Phosphoproteome changes after inducible wild-type DYRK1A overexpression in human RPE-1 cells (1 to 244 of 4405)

DYRK1A is a kinase that autophosphorylates an activation-loop tyrosine and phosphorylates serine and threonine residues on its targets. It is known to push cells out of the cycle into quiescence, for example through the DREAM complex. Here, tagged wild-type DYRK1A was induced with doxycycline for 36 h in retinal pigment epithelial RPE-1 cells and compared with parental cells given the same doxycycline. Phosphopeptides were enriched with titanium dioxide and Fe-NTA.

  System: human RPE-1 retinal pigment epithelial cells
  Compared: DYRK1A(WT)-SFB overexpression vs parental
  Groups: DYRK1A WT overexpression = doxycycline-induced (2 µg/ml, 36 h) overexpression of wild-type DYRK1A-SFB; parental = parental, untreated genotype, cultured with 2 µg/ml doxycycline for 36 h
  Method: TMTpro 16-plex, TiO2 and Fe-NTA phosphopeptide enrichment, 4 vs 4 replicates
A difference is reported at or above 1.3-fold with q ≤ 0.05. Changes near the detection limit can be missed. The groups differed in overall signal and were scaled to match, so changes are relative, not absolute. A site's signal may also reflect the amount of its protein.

Of 12021 phosphorylation sites tested, 2016 were higher and 2389 lower in “DYRK1A WT overexpression” than in “parental”.

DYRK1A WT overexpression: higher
  RRS1 T56 Ribosome biogenesis regulatory protein homolog [Q15050]	31x, q=4e-05
  THOC1 T4 THO complex subunit 1 [A0A087WWS1]	15x, q=1e-05
  PAF1 T200 RNA polymerase II-associated factor 1 homolog [Q8N7H5]	12x, q=4e-05
  DIDO1 S1827 Death-inducer obliterator 1 [Q9BTC0]	11x, q=4e-06
  ACSL3 S683 Fatty acid CoA ligase Acsl3 [O95573]	11x, q=3e-06
  POM121 S697 Nuclear envelope pore membrane protein POM 121 [Q96HA1]	10x, q=3e-06
  NUP35 S55 Nucleoporin NUP35 [Q8NFH5]	9.7x, q=1e-05
  PRUNE2 S1842 Protein prune homolog 2 [Q8WUY3]	9.6x, q=1e-06
  FAM117A S67 Protein FAM117A [Q9C073]	9.2x, q=3e-06
  SYNPO2 S604 Synaptopodin-2 [Q9UMS6]	9.1x, q=4e-06
  PDLIM4 S11 PDZ and LIM domain protein 4 [P50479]	8.7x, q=4e-06
  CNK3/IPCEF1 S873 CNK3/IPCEF1 fusion protein [G9CGD6]	8.5x, q=4e-06
  DYRK1A Y321 Dual specificity tyrosine-phosphorylation-regulated kinase 1A [Q13627]	8.1x, q=3e-06
  FILIP1L T986 Filamin A-interacting protein 1-like [Q4L180]	8.1x, q=2e-05
  NSF S739 Vesicle-fusing ATPase [P46459]	8x, q=0.0008
  SPTBN1 T2195 Spectrin beta chain, non-erythrocytic 1 [Q01082]	7.7x, q=5e-06
  LIMA1 T337 LIM domain and actin-binding protein 1 [Q9UHB6]	7.6x, q=0.02
  SVIL S319 Supervillin [O95425]	7.6x, q=2e-05
  SLC12A4 S47 Solute carrier family 12 member 4 [Q9UP95]	7.3x, q=6e-05
  EIF4ENIF1 S577 Eukaryotic translation initiation factor 4E transporter [Q9NRA8]	7.3x, q=3e-06
  SQSTM1 S28 Sequestosome-1 [Q13501]	7.2x, q=0.0004
  ZNF609 T381 Zinc finger protein 609 [O15014]	6.9x, q=4e-06
  SEC31A S1163 Protein transport protein Sec31A [O94979]	6.8x, q=2e-06
  BCL2L13 S444 Bcl-2-like protein 13 [Q9BXK5]	6.6x, q=0.0002
  CAMK2D S472 Calcium/calmodulin-dependent protein kinase type II subunit delta [Q13557]	6.4x, q=4e-06
  PARP4 S1340 Protein mono-ADP-ribosyltransferase PARP4 [Q9UKK3]	6.1x, q=2e-05
  NAA30 S152 N-alpha-acetyltransferase 30 [Q147X3]	6.1x, q=3e-06
  TEX10 T29 Testis-expressed protein 10 [Q9NXF1]	6x, q=8e-06
  HIF1A S392 Hypoxia-inducible factor 1-alpha [F8W9L0]	6x, q=9e-05
  ABLIM1 S89 Actin-binding LIM protein 1 [J3QSX6]	5.9x, q=3e-06
  TLN1 S1260 Talin-1 [Q9Y490]	5.8x, q=0.002
  PALMD S385 Palmdelphin [Q9NP74]	5.8x, q=5e-06
  DDX1 S481 ATP-dependent RNA helicase DDX1 [Q92499]	5.7x, q=5e-06
  PCDH7 S1000 Protocadherin-7 [O60245]	5.7x, q=5e-06
  MNAT1 S279 CDK-activating kinase assembly factor MAT1 [P51948]	5.7x, q=5e-06
  PCDH7 S1011 Protocadherin-7 [O60245]	5.7x, q=4e-06
  PSMD4 S242 26S proteasome non-ATPase regulatory subunit 4 [P55036]	5.6x, q=2e-05
  TLN1 T1263 Talin-1 [Q9Y490]	5.6x, q=0.0008
  SLC12A4 S46 Solute carrier family 12 member 4 [Q9UP95]	5.6x, q=0.0003
  GTF2F1 T446 General transcription factor IIF subunit 1 [P35269]	5.6x, q=3e-06
  PHRF1 S814 PHD and RING finger domain-containing protein 1 [Q9P1Y6]	5.5x, q=4e-06
  POM121 S269 Nuclear envelope pore membrane protein POM 121 [Q96HA1]	5.5x, q=4e-06
  LMO7 S1586 LIM domain only protein 7 [Q8WWI1]	5.5x, q=5e-06
  GAPVD1 T390 GTPase-activating protein and VPS9 domain-containing protein 1 [Q14C86]	5.4x, q=5e-06
  VCP S705 Transitional endoplasmic reticulum ATPase [P55072]	5.4x, q=6e-05
  FAM117A S29 Protein FAM117A [Q9C073]	5.3x, q=6e-05
  KRT18 S30 Keratin, type I cytoskeletal 18 [P05783]	5.1x, q=8e-05
  SND1 S781 Staphylococcal nuclease domain-containing protein 1 [Q7KZF4]	5.1x, q=2e-05
  FILIP1L S1000 Filamin A-interacting protein 1-like [Q4L180]	5.1x, q=0.0003
  PARP4 S1335 Protein mono-ADP-ribosyltransferase PARP4 [Q9UKK3]	5.1x, q=9e-06
  MAP1A S1812 Microtubule-associated protein 1A [P78559]	5.1x, q=4e-06
  DSP S22 Desmoplakin [P15924]	5x, q=3e-06
  SEPT5 S280 Septin-5 [C9JM82]	5x, q=1e-05
  MPLKIP S40 M-phase-specific PLK1-interacting protein [Q8TAP9]	5x, q=8e-06
  ANK2 S3823 Ankyrin-2 [Q01484]	5x, q=0.0005
  ATG9A S656 Autophagy-related protein 9A [Q7Z3C6]	4.9x, q=1e-05
  ABLIM1 S84 Actin-binding LIM protein 1 [J3QSX6]	4.9x, q=2e-05
  MRC2 S1458 C-type mannose receptor 2 [Q9UBG0]	4.8x, q=4e-05
  HPS5 S534 BLOC-2 complex member HPS5 [Q9UPZ3]	4.8x, q=4e-05
  PRAG1 S827 Inactive tyrosine-protein kinase PRAG1 [Q86YV5]	4.7x, q=0.003
  MAP1A S1818 Microtubule-associated protein 1A [P78559]	4.7x, q=6e-06
  RPRD2 T980 Regulation of nuclear pre-mRNA domain-containing protein 2 [Q5VT52]	4.7x, q=2e-05
  MRC2 S1457 C-type mannose receptor 2 [Q9UBG0]	4.6x, q=3e-05
  PALLD S1101 Palladin [Q8WX93]	4.6x, q=0.003
  NOL9 S487 Polynucleotide 5'-hydroxyl-kinase NOL9 [Q5SY16]	4.6x, q=4e-06
  SYNPO2 S365 Synaptopodin-2 [Q9UMS6]	4.6x, q=2e-05
  LPIN2 T291 Phosphatidate phosphatase LPIN2 [Q92539]	4.5x, q=3e-05
  DBN1 T331 Drebrin [Q16643]	4.4x, q=3e-06
  EIF2AK4 S1040 Eukaryotic translation initiation factor 2-alpha kinase 4 [Q9P2K8]	4.4x, q=0.002
  ACSL4 S674 Long-chain-fatty-acid--CoA ligase 4 [O60488]	4.4x, q=3e-05
  KRT8 S37 Keratin, type II cytoskeletal 8 [P05787]	4.4x, q=8e-06
  LRCH4 S281 Leucine-rich repeat and calponin homology domain-containing protein 4 [O75427]	4.4x, q=2e-05
  SLC4A4 S1069 Electrogenic sodium bicarbonate cotransporter 1 [Q9Y6R1]	4.4x, q=0.0002
  SYNPO2 S906 Synaptopodin-2 [Q9UMS6]	4.3x, q=2e-05
  CEP170B S712 Centrosomal protein of 170 kDa protein B [J3KQR7]	4.3x, q=3e-06
  PALM2AKAP2 S352 PALM2-AKAP2 fusion protein [Q9Y2D5]	4.3x, q=5e-05
  C18orf8 T278 Regulator of MON1-CCZ1 complex [A0A087WZD4]	4.3x, q=0.0002
  MAP1A T1957 Microtubule-associated protein 1A [P78559]	4.3x, q=0.0001
  PTPN13 S2107 Tyrosine-protein phosphatase non-receptor type 13 [Q12923]	4.3x, q=0.0001
  TEX2 S794 Testis-expressed protein 2 [Q8IWB9]	4.3x, q=7e-05
  ARMCX3 S110 Armadillo repeat-containing X-linked protein 3 [Q9UH62]	4.3x, q=8e-06
  MTCL1 S1399 Microtubule cross-linking factor 1 [Q9Y4B5]	4.3x, q=3e-05
  KRT18 S305 Keratin, type I cytoskeletal 18 [P05783]	4.3x, q=2e-05
  BNIP3 T111 BCL2/adenovirus E1B 19 kDa protein-interacting protein 3 [F6RP06]	4.2x, q=3e-06
  NUP214 S657 Nuclear pore complex protein Nup214 [P35658]	4.2x, q=1e-05
  EPN1 S473 Epsin-1 [Q9Y6I3]	4.2x, q=0.01
  PCDH7 S974 Protocadherin-7 [O60245]	4.1x, q=3e-06
  LMOD1 S85 Leiomodin-1 [P29536]	4.1x, q=4e-06
  NUP153 S619 Nuclear pore complex protein Nup153 [P49790]	4.1x, q=4e-05
  PKD2 S166 Polycystin-2 [Q13563]	4.1x, q=6e-06
  FHIP2B S736 FHF complex subunit HOOK-interacting protein 2B [Q86V87]	4.1x, q=7e-05
  CFL2 S3 Cofilin-2 [Q9Y281]	4.1x, q=2e-05
  SLC35F6 T365 Solute carrier family 35 member F6 [Q8N357]	4x, q=3e-05
  EPB41L1 S784 Band 4.1-like protein 1 [Q9H4G0]	4x, q=0.0003
  RRP7A S19 Ribosomal RNA-processing protein 7 homolog A [Q9Y3A4]	4x, q=0.009
  CRKL S107 Crk-like protein [P46109]	4x, q=2e-05
  CCDC149 S414 Coiled-coil domain-containing protein 149 [Q6ZUS6]	3.9x, q=0.001
  NEDD4L S303 E3 ubiquitin-protein ligase NEDD4-like [Q96PU5]	3.9x, q=0.009
  ARID1B S1625 AT-rich interactive domain-containing protein 1B [Q8NFD5]	3.9x, q=2e-05
  LMO7 S1593 LIM domain only protein 7 [Q8WWI1]	3.9x, q=6e-06
  PARP4 T101 Protein mono-ADP-ribosyltransferase PARP4 [Q9UKK3]	3.9x, q=3e-05
  SGTA T303 Small glutamine-rich tetratricopeptide repeat-containing protein alpha [O43765]	3.9x, q=2e-05
  LIMA1 S619 LIM domain and actin-binding protein 1 [Q9UHB6]	3.9x, q=3e-05
  USP20 S413 Ubiquitin carboxyl-terminal hydrolase 20 [Q9Y2K6]	3.8x, q=3e-05
  KRT18 S100 Keratin, type I cytoskeletal 18 [P05783]	3.8x, q=1e-05
  LAMA4 S954 Laminin subunit alpha-4 [Q16363]	3.8x, q=6e-05
  BET1L S9 BET1-like protein [Q9NYM9]	3.8x, q=0.003
  RFTN1 S224 Raftlin [Q14699]	3.8x, q=2e-05
  DIXDC1 T612 Dixin [Q155Q3]	3.8x, q=2e-05
  MAP1A S1146 Microtubule-associated protein 1A [P78559]	3.8x, q=4e-05
  TLN1 S729 Talin-1 [Q9Y490]	3.8x, q=6e-06
  JUP S182 Junction plakoglobin [P14923]	3.8x, q=4e-06
  PRUNE2 S576 Protein prune homolog 2 [Q8WUY3]	3.7x, q=0.0001
  ABLIM1 T87 Actin-binding LIM protein 1 [J3QSX6]	3.7x, q=0.0001
  MAP1B S1262 Microtubule-associated protein 1B [P46821]	3.7x, q=4e-06
  PRUNE2 T2331 Protein prune homolog 2 [Q8WUY3]	3.7x, q=0.002
  VCL S346 Vinculin [P18206]	3.7x, q=4e-06
  FHDC1 S664 FH2 domain-containing protein 1 [Q9C0D6]	3.7x, q=0.0007

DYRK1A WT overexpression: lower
  NCAPD3 S1384 Condensin-2 complex subunit D3 [P42695]	24x, q=0.0003
  KIF18B T666 Kinesin-like protein KIF18B [Q86Y91]	15x, q=0.0002
  PTTG2 S165 Securin-2 [Q9NZH5]	14x, q=0.0003
  BUB1B S384 Mitotic checkpoint serine/threonine-protein kinase BUB1 beta [O60566]	11x, q=4e-06
  H1-5 T138 Histone H1.5 [P16401]	9.5x, q=9e-05
  CIZ1 T840 Cip1-interacting zinc finger protein [Q9ULV3]	9.5x, q=9e-05
  NUCKS1 S181 Nuclear ubiquitous casein and cyclin-dependent kinase substrate 1 [Q9H1E3]	8.8x, q=0.01
  CCNE2 S21 G1/S-specific cyclin-E2 [O96020]	8.2x, q=0.0002
  PKMYT1 T455 Membrane-associated tyrosine- and threonine-specific cdc2-inhibitory kinase [Q99640]	8.2x, q=0.0004
  MKI67 S374 Proliferation marker protein Ki-67 [P46013]	8x, q=0.0003
  RBL1 S650 Retinoblastoma-like protein 1 [P28749]	7.8x, q=1e-05
  RRM2 S20 Ribonucleoside-diphosphate reductase subunit M2 [P31350]	7.8x, q=6e-06
  RBL1 T369 Retinoblastoma-like protein 1 [P28749]	7.7x, q=0.0002
  PRC1 S571 Protein regulator of cytokinesis 1 [O43663]	7.6x, q=0.0002
  DBF4 T345 Protein DBF4 homolog A [Q9UBU7]	7.4x, q=0.0002
  TPX2 S738 Targeting protein for Xklp2 [Q9ULW0]	7.3x, q=0.003
  MKI67 S507 Proliferation marker protein Ki-67 [P46013]	7.3x, q=0.0001
  EIF5 T117 Eukaryotic translation initiation factor 5 [P55010]	7.3x, q=0.01
  HELLS S832 Lymphoid-specific helicase [Q9NRZ9]	7.2x, q=8e-05
  FANCA S1449 Fanconi anemia group A protein [O15360]	7.1x, q=0.001
  CDK1 Y15 Cyclin-dependent kinase 1 [P06493]	7.1x, q=2e-05
  H1-4 S104 Histone H1.4 [P10412]	6.8x, q=0.01
  ASF1B S198 Histone chaperone ASF1B [Q9NVP2]	6.7x, q=0.0005
  H1-4 T146 Histone H1.4 [P10412]	6.6x, q=3e-06
  CDC20 S41 Cell division cycle protein 20 homolog [Q12834]	6.6x, q=2e-05
  IRF2BP2 S462 Interferon regulatory factor 2-binding protein 2 [Q7Z5L9]	6.2x, q=0.005
  H1-10 S31 Histone H1.10 [Q92522]	6.2x, q=3e-06
  UIMC1 S597 BRCA1-A complex subunit RAP80 [Q96RL1]	6.1x, q=0.03
  H1-4 S102 Histone H1.4 [P10412]	6.1x, q=0.004
  TK1 S13 Thymidine kinase [P04183]	6x, q=4e-05
  MCM4 S31 DNA replication licensing factor MCM4 [P33991]	6x, q=3e-06
  CENPF S3023 Centromere protein F [P49454]	6x, q=9e-05
  RIF1 S2157 Telomere-associated protein RIF1 [Q5UIP0]	6x, q=5e-05
  NUMA1 T2039 Nuclear mitotic apparatus protein 1 [A0A087WY61]	5.9x, q=0.009
  SKA3 S119 Spindle and kinetochore-associated protein 3 [Q8IX90]	5.9x, q=0.004
  CHTF18 S64 Chromosome transmission fidelity protein 18 homolog [Q8WVB6]	5.9x, q=3e-05
  CDK1 T14 Cyclin-dependent kinase 1 [P06493]	5.8x, q=3e-05
  KIF2C S187 Kinesin-like protein KIF2C [Q99661]	5.8x, q=0.0002
  LEO1 T629 and/or S637 RNA polymerase-associated protein LEO1 [Q8WVC0]	5.8x, q=0.0007
  TPX2 S186 Targeting protein for Xklp2 [Q9ULW0]	5.8x, q=0.04
  NCAPD3 T1415 Condensin-2 complex subunit D3 [P42695]	5.8x, q=0.0001
  ZNF280C T540 Zinc finger protein 280C [Q8ND82]	5.8x, q=0.001
  ORC6 T195 Origin recognition complex subunit 6 [Q9Y5N6]	5.8x, q=0.0001
  NSD2 T544 Histone-lysine N-methyltransferase NSD2 [O96028]	5.8x, q=2e-05
  LIG1 S76 DNA ligase 1 [P18858]	5.7x, q=0.006
  RAB25 T68 and/or Y74 Ras-related protein Rab-25 [P57735]	5.7x, q=8e-05
  RHPN2 S488 Rhophilin-2 [Q8IUC4]	5.7x, q=0.0006
  STIL S1135 SCL-interrupting locus protein [Q15468]	5.5x, q=0.002
  RBL1 S640 Retinoblastoma-like protein 1 [P28749]	5.5x, q=7e-06
  RBL1 S975 Retinoblastoma-like protein 1 [P28749]	5.4x, q=3e-06
  RB1 T356 Retinoblastoma-associated protein [P06400]	5.4x, q=0.0001
  LRRC41 S155 Leucine-rich repeat-containing protein 41 [Q15345]	5.4x, q=0.005
  RB1 S807 Retinoblastoma-associated protein [P06400]	5.4x, q=0.002
  RPL12 S38 Large ribosomal subunit protein uL11 [P30050]	5.4x, q=3e-06
  TFDP2 S42 Transcription factor Dp-2 [Q14188]	5.3x, q=0.0001
  NSD2 S194 Histone-lysine N-methyltransferase NSD2 [O96028]	5.3x, q=3e-06
  MKI67 S357 Proliferation marker protein Ki-67 [P46013]	5.3x, q=1e-05
  CENPC S89 Centromere protein C [Q03188]	5.3x, q=5e-06
  TCOF1 T1269 Treacle protein [Q13428]	5.3x, q=4e-06
  WEE1 T190 Wee1-like protein kinase [P30291]	5.3x, q=3e-06
  WEE1 S150 Wee1-like protein kinase [P30291]	5.2x, q=0.005
  PKMYT1 S40 Membrane-associated tyrosine- and threonine-specific cdc2-inhibitory kinase [Q99640]	5.2x, q=8e-06
  ANLN S141 Anillin [Q9NQW6]	5.2x, q=2e-05
  CDC6 S45 Cell division control protein 6 homolog [Q99741]	5.1x, q=0.0006
  ANLN S225 Anillin [Q9NQW6]	5.1x, q=2e-05
  ANLN S661 Anillin [Q9NQW6]	5.1x, q=0.002
  RBL1 S1041 Retinoblastoma-like protein 1 [P28749]	5x, q=8e-06
  INCENP S263 Inner centromere protein [Q9NQS7]	5x, q=2e-05
  FAM76B T215 Protein FAM76B [Q5HYJ3]	5x, q=0.002
  NUF2 S171 Kinetochore protein Nuf2 [Q9BZD4]	5x, q=0.001
  MKI67 T2233 Proliferation marker protein Ki-67 [P46013]	5x, q=0.0002
  ESPL1 S1508 Separin [Q14674]	4.9x, q=0.0006
  DTL S679 Denticleless protein homolog [Q9NZJ0]	4.9x, q=7e-05
  GMNN S49 Geminin [O75496]	4.9x, q=0.0004
  ESCO2 S512 N-acetyltransferase ESCO2 [Q56NI9]	4.9x, q=1e-05
  ACD S349 Adrenocortical dysplasia protein homolog [Q96AP0]	4.9x, q=0.0007
  CDT1 S318 DNA replication factor Cdt1 [Q9H211]	4.8x, q=0.0003
  FANCI S407 Fanconi anemia group I protein [Q9NVI1]	4.8x, q=0.0004
  H1-4 T18 Histone H1.4 [P10412]	4.7x, q=3e-06
  MKI67 S1118 Proliferation marker protein Ki-67 [P46013]	4.7x, q=0.001
  POLD3 S458 DNA polymerase delta subunit 3 [Q15054]	4.7x, q=0.002
  EHMT2 S119 Histone-lysine N-methyltransferase EHMT2 [Q96KQ7]	4.7x, q=0.0005
  DTL S656 Denticleless protein homolog [Q9NZJ0]	4.7x, q=0.0003
  INCENP S481 Inner centromere protein [Q9NQS7]	4.7x, q=5e-05
  CENPC S177 Centromere protein C [Q03188]	4.6x, q=9e-05
  RIF1 S2205 Telomere-associated protein RIF1 [Q5UIP0]	4.6x, q=2e-05
  RPA1 S384 Replication protein A 70 kDa DNA-binding subunit [P27694]	4.6x, q=0.0005
  GTF3C1 S1253 General transcription factor 3C polypeptide 1 [Q12789]	4.6x, q=2e-05
  MIS18BP1 T653 Mis18-binding protein 1 [Q6P0N0]	4.6x, q=4e-06
  UNG S23 Uracil-DNA glycosylase [P13051]	4.6x, q=4e-06
  SLF2 T551 SMC5-SMC6 complex localization factor protein 2 [Q8IX21]	4.6x, q=5e-05
  HJURP S486 Holliday junction recognition protein [Q8NCD3]	4.6x, q=3e-05
  CDCA3 S29 Cell division cycle-associated protein 3 [Q99618]	4.6x, q=0.0003
  ARHGAP11A S847 Rho GTPase-activating protein 11A [Q6P4F7]	4.6x, q=0.0004
  CLSPN S83 Claspin [Q9HAW4]	4.6x, q=5e-05
  POLA1 S209 DNA polymerase [A0A087WU64]	4.5x, q=2e-05
  CLSPN S1289 Claspin [Q9HAW4]	4.5x, q=0.001
  CKAP2L T742 Cytoskeleton-associated protein 2-like [Q8IYA6]	4.5x, q=7e-05
  ANLN S485 Anillin [Q9NQW6]	4.5x, q=6e-06
  MKI67 S621 Proliferation marker protein Ki-67 [P46013]	4.5x, q=3e-05
  INCENP S275 Inner centromere protein [Q9NQS7]	4.4x, q=0.001
  KIF2C S519 Kinesin-like protein KIF2C [Q99661]	4.4x, q=0.0003
  ANLN S339 Anillin [Q9NQW6]	4.4x, q=0.002
  PRC1 T481 Protein regulator of cytokinesis 1 [O43663]	4.4x, q=4e-06
  MYBL1 S458 Myb-related protein A [P10243]	4.4x, q=0.0004
  RIF1 S2161 Telomere-associated protein RIF1 [Q5UIP0]	4.4x, q=1e-05
  CENPC S384 Centromere protein C [Q03188]	4.4x, q=2e-05
  MKI67 S827 Proliferation marker protein Ki-67 [P46013]	4.4x, q=0.004
  GTSE1 S599 G2 and S phase-expressed protein 1 [Q9NYZ3]	4.4x, q=3e-05
  E2F7 S410 Transcription factor E2F7 [Q96AV8]	4.4x, q=4e-05
  HJURP S641 Holliday junction recognition protein [Q8NCD3]	4.3x, q=0.0001
  DBF4 S359 Protein DBF4 homolog A [Q9UBU7]	4.3x, q=4e-05
  H2BC21 S39 Histone H2B type 2-E [Q16778]	4.3x, q=0.003
  VRK3 T126 Inactive serine/threonine-protein kinase VRK3 [Q8IV63]	4.3x, q=0.0003
  GINS2 T180 DNA replication complex GINS protein PSF2 [Q9Y248]	4.3x, q=0.0002
  FOSL1 S74 Fos-related antigen 1 [P15407]	4.3x, q=0.002
  PHIP T1480 PH-interacting protein [Q8WWQ0]	4.3x, q=7e-05
  GLYR1 S167 Cytokine-like nuclear factor N-PAC [Q49A26]	4.3x, q=8e-06
  UTP14A S445 U3 small nucleolar RNA-associated protein 14 homolog A [Q9BVJ6]	4.3x, q=0.001

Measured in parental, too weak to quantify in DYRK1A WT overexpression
  UNG S12 Uracil-DNA glycosylase [P13051]	4/4 replicates
  CCDC82 S131 Coiled-coil domain-containing protein 82 [Q8N4S0]	4/4 replicates
  FOXM1 T726 Forkhead box protein M1 [Q08050]	4/4 replicates
  PKN3 T860 Serine/threonine-protein kinase N3 [Q6P5Z2]	4/4 replicates
  FBF1 S403 Fas-binding factor 1 [Q8TES7]	4/4 replicates
  CIZ1 T295 Cip1-interacting zinc finger protein [Q9ULV3]	4/4 replicates
  SLX4 S169 Structure-specific endonuclease subunit SLX4 [Q8IY92]	4/4 replicates

Decreases cluster on proliferation and mitosis sites, including MKI67, CDK1 Y15, TPX2, BUB1B, CDC20, RBL1 and linker histone H1. This likely reflects fewer cycling cells rather than direct dephosphorylation. Increases include the DYRK1A activation-loop site Y321 and sites on actin-binding proteins such as SYNPO2, PDLIM4, LIMA1, SVIL and FILIP1L; none of the changes were corrected for protein abundance.